**Protein content of the muscle-tendon junction region of the mouse soleus (1 to 243 of 3410)**

The myotendinous junction is where muscle fibres attach to tendon and force is passed to the collagen matrix. Mouse soleus muscles were cut by hand into central muscle, junction and tendon parts, and this sample is the junction part, lysed as whole tissue.

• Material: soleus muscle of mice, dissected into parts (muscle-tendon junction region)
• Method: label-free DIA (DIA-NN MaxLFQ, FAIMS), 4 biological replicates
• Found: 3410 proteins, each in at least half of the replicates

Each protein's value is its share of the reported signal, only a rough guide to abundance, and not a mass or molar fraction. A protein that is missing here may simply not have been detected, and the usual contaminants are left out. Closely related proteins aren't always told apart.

| Rank | Gene | Name | Abundance (%) |
| --- | --- | --- | --- |
| 1 | Myh7 | Myosin-7 | 7.5 |
| 2 | Myh2 | Myosin-2 | 3.8 |
| 3 | Mb | Myoglobin | 3 |
| 4 | Myl2 | Myosin regulatory light chain 2, ventricular/cardiac muscle isoform | 1.9 |
| 5 | Acta1 | Actin, alpha skeletal muscle | 1.7 |
| 6 | Hba | Hemoglobin subunit alpha | 1.5 |
| 7 | Gapdh | Glyceraldehyde-3-phosphate dehydrogenase | 1.5 |
| 8 | Myl1 | Myosin light chain 1/3, skeletal muscle isoform | 1.4 |
| 9 | Tnnt3 | Troponin T, fast skeletal muscle | 1.3 |
| 10 | Myh1 | Myosin-1 | 1.3 |
| 11 | Fabp3 | Fatty acid-binding protein, heart | 1.3 |
| 12 | Tnni1 | Troponin I, slow skeletal muscle | 1.2 |
| 13 | Myl3 | Myosin light chain 3 | 1.1 |
| 14 | Aldoa | Fructose-bisphosphate aldolase A | 1.1 |
| 15 | Myl11 | Myosin regulatory light chain 11 | 1.1 |
| 16 | Tpm2 | Tropomyosin beta chain | 1 |
| 17 | Actn2 | Alpha-actinin-2 | 1 |
| 18 | Tpm3 | Tropomyosin alpha-3 chain | 0.97 |
| 19 | Col1a1 | Collagen alpha-1(I) chain | 0.94 |
| 20 | Atp2a1 | Sarcoplasmic/endoplasmic reticulum calcium ATPase 1 | 0.94 |
| 21 | Mdh1 | Malate dehydrogenase, cytoplasmic | 0.93 |
| 22 | Tnni2 | Troponin I, fast skeletal muscle | 0.92 |
| 23 | Ckmt2 | Creatine kinase S-type, mitochondrial | 0.92 |
| 24 | Alb | Albumin | 0.88 |
| 25 | Slc25a4 | ADP/ATP translocase 1 | 0.82 |
| 26 | Mdh2 | Malate dehydrogenase, mitochondrial | 0.64 |
| 27 | Myl6b | Myosin light chain 6B | 0.63 |
| 28 | Atp5f1b | ATP synthase F(1) complex catalytic subunit beta, mitochondrial | 0.61 |
| 29 | H2bc9/H2bc4 | Histone H2B type 1-H | 0.55 |
| 30 | Prelp | Prolargin | 0.51 |
| 31 | Pgam2 | Phosphoglycerate mutase 2 | 0.49 |
| 32 | Atp2a2 | Sarcoplasmic/endoplasmic reticulum calcium ATPase 2 | 0.49 |
| 33 | Atp5po | ATP synthase peripheral stalk subunit OSCP, mitochondrial | 0.48 |
| 34 | Vdac1 | Non-selective voltage-gated ion channel VDAC1 | 0.47 |
| 35 | Etfb | Electron transfer flavoprotein subunit beta | 0.45 |
| 36 | Ttn | Titin | 0.45 |
| 37 | Tpm1 | Tropomyosin alpha-1 chain | 0.45 |
| 38 | Sucla2 | Succinate--CoA ligase [ADP-forming] subunit beta, mitochondrial | 0.43 |
| 39 | Got2 | Aspartate aminotransferase, mitochondrial | 0.43 |
| 40 | Aco2 | Aconitate hydratase, mitochondrial | 0.43 |
| 41 | Atp5f1c | ATP synthase F(1) complex subunit gamma, mitochondrial | 0.42 |
| 42 | Eno3 | Beta-enolase | 0.42 |
| 43 | Myot | Myotilin | 0.4 |
| 44 | Ckm | Creatine kinase M-type | 0.4 |
| 45 | Fhl1 | Four and a half LIM domains protein 1 | 0.4 |
| 46 | Csrp3 | Cysteine and glycine-rich protein 3 | 0.39 |
| 47 | Hadhb | Trifunctional enzyme subunit beta, mitochondrial | 0.39 |
| 48 | Cox6c | Cytochrome c oxidase subunit 6C | 0.37 |
| 49 | Atp5mg | ATP synthase F(0) complex subunit g, mitochondrial | 0.37 |
| 50 | Des | Desmin | 0.37 |
| 51 | Dcn | Decorin | 0.36 |
| 52 | Idh2 | Isocitrate dehydrogenase [NADP], mitochondrial | 0.36 |
| 53 | Flnc | Filamin-C | 0.35 |
| 54 | Hadha | Trifunctional enzyme subunit alpha, mitochondrial | 0.35 |
| 55 | H1-2 | Histone H1.2 | 0.34 |
| 56 | Pgk1 | Phosphoglycerate kinase 1 | 0.34 |
| 57 | Eef1a2 | Elongation factor 1-alpha 2 | 0.33 |
| 58 | Col1a2 | Collagen alpha-2(I) chain | 0.33 |
| 59 | Ndufa4 | Cytochrome c oxidase subunit NDUFA4 | 0.33 |
| 60 | Tnnt1 | Troponin T, slow skeletal muscle | 0.33 |
| 61 | H3-5/H3-3a | Histone H3.3C | 0.32 |
| 62 | Ldb3 | LIM domain-binding protein 3 | 0.32 |
| 63 | Fh | Fumarate hydratase, mitochondrial | 0.32 |
| 64 | Prdx1 | Peroxiredoxin-1 | 0.32 |
| 65 | Hbb-b1 | Hemoglobin subunit beta-1 | 0.32 |
| 66 | Ndufc2 | NADH dehydrogenase [ubiquinone] 1 subunit C2 | 0.3 |
| 67 | Ca3 | Carbonic anhydrase 3 | 0.3 |
| 68 | Myom1 | Myomesin-1 | 0.3 |
| 69 | Uqcrc2 | Cytochrome b-c1 complex subunit 2, mitochondrial | 0.29 |
| 70 | Uqcrq | Cytochrome b-c1 complex subunit 8 | 0.29 |
| 71 | Pdhb | Pyruvate dehydrogenase E1 component subunit beta, mitochondrial | 0.29 |
| 72 | Dld | Dihydrolipoyl dehydrogenase, mitochondrial | 0.28 |
| 73 | Sdhb | Succinate dehydrogenase [ubiquinone] iron-sulfur subunit, mitochondrial | 0.27 |
| 74 | Sod2 | Superoxide dismutase [Mn], mitochondrial | 0.27 |
| 75 | Oxct1 | Succinyl-CoA:3-ketoacid coenzyme A transferase 1, mitochondrial | 0.26 |
| 76 | Hspb1 | Heat shock protein beta-1 | 0.26 |
| 77 | Atp5f1a | ATP synthase F(1) complex subunit alpha, mitochondrial | 0.26 |
| 78 | Pdlim5 | PDZ and LIM domain protein 5 | 0.26 |
| 79 | Pdha1 | Pyruvate dehydrogenase E1 component subunit alpha, somatic form, mitochondrial | 0.25 |
| 80 | H1-0 | Histone H1.0 | 0.25 |
| 81 | Dlat | Dihydrolipoyllysine-residue acetyltransferase component of pyruvate dehydrogenase complex, mitochondrial | 0.24 |
| 82 | Gsto1 | Glutathione S-transferase omega-1 | 0.24 |
| 83 | Cox5b | Cytochrome c oxidase subunit 5B, mitochondrial | 0.24 |
| 84 | Ldhb | L-lactate dehydrogenase B chain | 0.24 |
| 85 | Idh3a | Isocitrate dehydrogenase [NAD] subunit alpha, mitochondrial | 0.24 |
| 86 | Ogn | Mimecan | 0.23 |
| 87 | Akr1b1 | Aldo-keto reductase family 1 member B1 | 0.23 |
| 88 | Ndufa10 | NADH dehydrogenase [ubiquinone] 1 alpha subcomplex subunit 10, mitochondrial | 0.23 |
| 89 | Cox5a | Cytochrome c oxidase subunit 5A, mitochondrial | 0.23 |
| 90 | Hspa8 | Heat shock cognate 71 kDa protein | 0.22 |
| 91 | Pdlim1 | PDZ and LIM domain protein 1 | 0.22 |
| 92 | Tpi1 | Triosephosphate isomerase | 0.21 |
| 93 | Ugp2 | UTP--glucose-1-phosphate uridylyltransferase | 0.21 |
| 94 | Cfl2 | Cofilin-2 | 0.2 |
| 95 | H1-5 | Histone H1.5 | 0.2 |
| 96 | Ndufs1 | NADH-ubiquinone oxidoreductase 75 kDa subunit, mitochondrial | 0.2 |
| 97 | Pygm | Glycogen phosphorylase, muscle form | 0.2 |
| 98 | Cryab | Alpha-crystallin B chain | 0.2 |
| 99 | Nme2 | Nucleoside diphosphate kinase B | 0.2 |
| 100 | Hspd1 | 60 kDa heat shock protein, mitochondrial | 0.2 |
| 101 | Ndrg2 | Protein NDRG2 | 0.2 |
| 102 | Atp5pb | ATP synthase peripheral stalk subunit b, mitochondrial | 0.19 |
| 103 | Gpi | Glucose-6-phosphate isomerase | 0.19 |
| 104 | Acadvl | Very long-chain specific acyl-CoA dehydrogenase, mitochondrial | 0.19 |
| 105 | Slc25a3 | Solute carrier family 25 member 3 | 0.18 |
| 106 | Got1 | Aspartate aminotransferase, cytoplasmic | 0.18 |
| 107 | Cycs | Cytochrome c, somatic | 0.18 |
| 108 | Suclg1 | Succinate--CoA ligase [ADP/GDP-forming] subunit alpha, mitochondrial | 0.18 |
| 109 | Ldha | L-lactate dehydrogenase A chain | 0.17 |
| 110 | Etfdh | Electron transfer flavoprotein-ubiquinone oxidoreductase, mitochondrial | 0.17 |
| 111 | Hspa9 | Stress-70 protein, mitochondrial | 0.17 |
| 112 | Eif5a | Eukaryotic translation initiation factor 5A-1 | 0.16 |
| 113 | Plec | Plectin | 0.16 |
| 114 | Txn | Thioredoxin | 0.16 |
| 115 | Acadl | Long-chain specific acyl-CoA dehydrogenase, mitochondrial | 0.16 |
| 116 | Glo1 | Lactoylglutathione lyase | 0.16 |
| 117 | Myoz1 | Myozenin-1 | 0.16 |
| 118 | Park7 | Parkinson disease protein 7 homolog | 0.15 |
| 119 | Ndufv2 | NADH dehydrogenase [ubiquinone] flavoprotein 2, mitochondrial | 0.15 |
| 120 | Myom3 | Myomesin-3 | 0.15 |
| 121 | Ndufab1 | Acyl carrier protein, mitochondrial | 0.15 |
| 122 | Acadm | Medium-chain specific acyl-CoA dehydrogenase, mitochondrial | 0.15 |
| 123 | Casq2 | Calsequestrin-2 | 0.15 |
| 124 | Acsl1 | Long-chain-fatty-acid--CoA ligase 1 | 0.15 |
| 125 | Adgb | Androglobin | 0.15 |
| 126 | Ndufa5 | NADH dehydrogenase [ubiquinone] 1 alpha subcomplex subunit 5 | 0.14 |
| 127 | Lmna | Prelamin-A/C | 0.14 |
| 128 | Prdx2 | Peroxiredoxin-2 | 0.14 |
| 129 | Decr1 | 2,4-dienoyl-CoA reductase [(3E)-enoyl-CoA-producing], mitochondrial | 0.14 |
| 130 | Myoz2 | Myozenin-2 | 0.14 |
| 131 | Cox7a2 | Cytochrome c oxidase subunit 7A2, mitochondrial | 0.14 |
| 132 | Rplp2 | Large ribosomal subunit protein P2 | 0.14 |
| 133 | Nf1 | Neurofibromin | 0.13 |
| 134 | Cox4i1 | Cytochrome c oxidase subunit 4 isoform 1, mitochondrial | 0.13 |
| 135 | Ndufb3 | NADH dehydrogenase [ubiquinone] 1 beta subcomplex subunit 3 | 0.13 |
| 136 | Ndufs4 | NADH dehydrogenase [ubiquinone] iron-sulfur protein 4, mitochondrial | 0.13 |
| 137 | Gatd3 | Glutamine amidotransferase-like class 1 domain-containing protein 3, mitochondrial | 0.13 |
| 138 | Vdac3 | Non-selective voltage-gated ion channel VDAC3 | 0.13 |
| 139 | Tnnc1 | Troponin C, slow skeletal and cardiac muscles | 0.13 |
| 140 | Fmod | Fibromodulin | 0.13 |
| 141 | Synpo2 | Synaptopodin-2 | 0.13 |
| 142 | Hadh | Hydroxyacyl-coenzyme A dehydrogenase, mitochondrial | 0.13 |
| 143 | Acaa2 | 3-ketoacyl-CoA thiolase, mitochondrial | 0.13 |
| 144 | Cs | Citrate synthase, mitochondrial | 0.12 |
| 145 | H4c1 | Histone H4 | 0.12 |
| 146 | Col6a1 | Collagen alpha-1(VI) chain | 0.12 |
| 147 | Tufm | Elongation factor Tu, mitochondrial | 0.12 |
| 148 | Echs1 | Enoyl-CoA hydratase, mitochondrial | 0.12 |
| 149 | Hspe1 | 10 kDa heat shock protein, mitochondrial | 0.12 |
| 150 | Smyd1 | Histone-lysine N-methyltransferase Smyd1 | 0.12 |
| 151 | Tubb4b | Tubulin beta-4B chain | 0.12 |
| 152 | Ywhag | 14-3-3 protein gamma | 0.12 |
| 153 | Cpa3 | Mast cell carboxypeptidase A | 0.12 |
| 154 | Eno1 | Alpha-enolase | 0.12 |
| 155 | Uqcrb | Cytochrome b-c1 complex subunit 7 | 0.12 |
| 156 | H2ac15 | Histone H2A type 1-K | 0.12 |
| 157 | Srl | Sarcalumenin | 0.12 |
| 158 | Sdha | Succinate dehydrogenase [ubiquinone] flavoprotein subunit, mitochondrial | 0.11 |
| 159 | Gstm1 | Glutathione S-transferase Mu 1 | 0.11 |
| 160 | Apoa1 | Apolipoprotein A-I | 0.11 |
| 161 | Acat1 | Acetyl-CoA acetyltransferase, mitochondrial | 0.11 |
| 162 | Col12a1 | Collagen alpha-1(XII) chain | 0.11 |
| 163 | Atp5f1d | ATP synthase F(1) complex subunit delta, mitochondrial | 0.11 |
| 164 | Pfkm | ATP-dependent 6-phosphofructokinase, muscle type | 0.11 |
| 165 | Ndufb11 | NADH dehydrogenase [ubiquinone] 1 beta subcomplex subunit 11, mitochondrial | 0.11 |
| 166 | Ak1 | Adenylate kinase isoenzyme 1 | 0.11 |
| 167 | Pebp1 | Phosphatidylethanolamine-binding protein 1 | 0.11 |
| 168 | Cavin1 | Caveolae-associated protein 1 | 0.1 |
| 169 | Naca | Nascent polypeptide-associated complex subunit alpha, muscle-specific form | 0.1 |
| 170 | Rps20 | Small ribosomal subunit protein uS10 | 0.1 |
| 171 | Ndufa2 | NADH dehydrogenase [ubiquinone] 1 alpha subcomplex subunit 2 | 0.1 |
| 172 | Aldh6a1 | Methylmalonate-semialdehyde/malonate-semialdehyde dehydrogenase [acylating], mitochondrial | 0.1 |
| 173 | Ppia | Peptidyl-prolyl cis-trans isomerase A | 0.1 |
| 174 | Tf | Serotransferrin | 0.1 |
| 175 | Anxa6 | Annexin A6 | 0.1 |
| 176 | Vim | Vimentin | 0.1 |
| 177 | Gstp1 | Glutathione S-transferase P 1 | 0.099 |
| 178 | Fabp4 | Fatty acid-binding protein, adipocyte | 0.099 |
| 179 | Dhrs4 | Dehydrogenase/reductase SDR family member 4 | 0.098 |
| 180 | Cyc1 | Cytochrome c1, heme protein, mitochondrial | 0.096 |
| 181 | Wdr1 | WD repeat-containing protein 1 | 0.096 |
| 182 | Aldh2 | Aldehyde dehydrogenase, mitochondrial | 0.095 |
| 183 | Cox7c | Cytochrome c oxidase subunit 7C, mitochondrial | 0.094 |
| 184 | Ehd2 | EH domain-containing protein 2 | 0.094 |
| 185 | Obscn | Obscurin | 0.094 |
| 186 | Prdx6 | Peroxiredoxin-6 | 0.093 |
| 187 | Immt | MICOS complex subunit Mic60 | 0.093 |
| 188 | Myh4 | Myosin-4 | 0.092 |
| 189 | Pgm1 | Phosphoglucomutase-1 | 0.092 |
| 190 | Pkm | Pyruvate kinase PKM | 0.09 |
| 191 | Ivd | Isovaleryl-CoA dehydrogenase, mitochondrial | 0.09 |
| 192 | Cisd1 | CDGSH iron-sulfur domain-containing protein 1 | 0.09 |
| 193 | Atp5pf | ATP synthase peripheral stalk subunit F6, mitochondrial | 0.089 |
| 194 | Gyg1 | Glycogenin-1 | 0.089 |
| 195 | Uqcrc1 | Cytochrome b-c1 complex subunit 1, mitochondrial | 0.088 |
| 196 | Ndufb9 | NADH dehydrogenase [ubiquinone] 1 beta subcomplex subunit 9 | 0.088 |
| 197 | Eci1 | Enoyl-CoA delta isomerase 1, mitochondrial | 0.088 |
| 198 | Actb/Actg1 | Actin, cytoplasmic 1 | 0.088 |
| 199 | Sod1 | Superoxide dismutase [Cu-Zn] | 0.087 |
| 200 | Ndufa8 | NADH dehydrogenase [ubiquinone] 1 alpha subcomplex subunit 8 | 0.086 |
| 201 | Fkbp3 | Peptidyl-prolyl cis-trans isomerase FKBP3 | 0.083 |
| 202 | Hsp90ab1 | Heat shock protein HSP 90-beta | 0.082 |
| 203 | Lmcd1 | LIM and cysteine-rich domains protein 1 | 0.081 |
| 204 | Adss1 | Adenylosuccinate synthetase isozyme 1 | 0.079 |
| 205 | Idh3g | Isocitrate dehydrogenase [NAD] subunit gamma 1, mitochondrial | 0.078 |
| 206 | Prdx5 | Peroxiredoxin-5, mitochondrial | 0.076 |
| 207 | Rpl27 | Large ribosomal subunit protein eL27 | 0.076 |
| 208 | Ndufa7 | NADH dehydrogenase [ubiquinone] 1 alpha subcomplex subunit 7 | 0.076 |
| 209 | Hnrnpa2b1 | Heterogeneous nuclear ribonucleoproteins A2/B1 | 0.075 |
| 210 | Macrod1 | ADP-ribose glycohydrolase MACROD1 | 0.074 |
| 211 | Ctsd | Cathepsin D | 0.074 |
| 212 | Eef2 | Elongation factor 2 | 0.074 |
| 213 | Atp5pd | ATP synthase peripheral stalk subunit d, mitochondrial | 0.073 |
| 214 | Bgn | Biglycan | 0.071 |
| 215 | Hbb-b2 | Hemoglobin subunit beta-2 | 0.071 |
| 216 | Aspn | Asporin | 0.069 |
| 217 | Cd36 | Platelet glycoprotein 4 | 0.068 |
| 218 | Serpina3k | Serine protease inhibitor A3K | 0.068 |
| 219 | Atp5f1e | ATP synthase F(1) complex subunit epsilon, mitochondrial | 0.068 |
| 220 | Etfa | Electron transfer flavoprotein subunit alpha, mitochondrial | 0.067 |
| 221 | Ogdh | 2-oxoglutarate dehydrogenase complex component E1 | 0.067 |
| 222 | Lum | Lumican | 0.066 |
| 223 | Ndufb7 | NADH dehydrogenase [ubiquinone] 1 beta subcomplex subunit 7 | 0.065 |
| 224 | Hmgb1 | High mobility group protein B1 | 0.064 |
| 225 | Ndufb4 | NADH dehydrogenase [ubiquinone] 1 beta subcomplex subunit 4 | 0.064 |
| 226 | Tmod4 | Tropomodulin-4 | 0.063 |
| 227 | Vdac2 | Non-selective voltage-gated ion channel VDAC2 | 0.062 |
| 228 | Anxa2 | Annexin A2 | 0.062 |
| 229 | Bsg | Basigin | 0.062 |
| 230 | Postn | Periostin | 0.061 |
| 231 | Atp1b1 | Sodium/potassium-transporting ATPase subunit beta-1 | 0.061 |
| 232 | Akr1b7 | Aldo-keto reductase family 1 member B7 | 0.061 |
| 233 | Atp5me | ATP synthase F(0) complex subunit e, mitochondrial | 0.06 |
| 234 | Tmod1 | Tropomodulin-1 | 0.06 |
| 235 | Slc25a12 | Electrogenic aspartate/glutamate antiporter SLC25A12, mitochondrial | 0.06 |
| 236 | Psap | Prosaposin | 0.06 |
| 237 | Hspa1b/Hspa1a | Heat shock 70 kDa protein 1B | 0.059 |
| 238 | Kera | Keratocan | 0.057 |
| 239 | Rpl21 | Large ribosomal subunit protein eL21 | 0.057 |
| 240 | Myl4 | Myosin light chain 4 | 0.057 |
| 241 | Eef1a1 | Elongation factor 1-alpha 1 | 0.056 |
| 242 | Map4 | Microtubule-associated protein 4 | 0.056 |
| 243 | Klhl41 | Kelch-like protein 41 | 0.056 |

Contractile and mitochondrial proteins still dominate, but collagen I and prolargin appear among the most abundant proteins. Haemoglobin and albumin reflect blood in the tissue.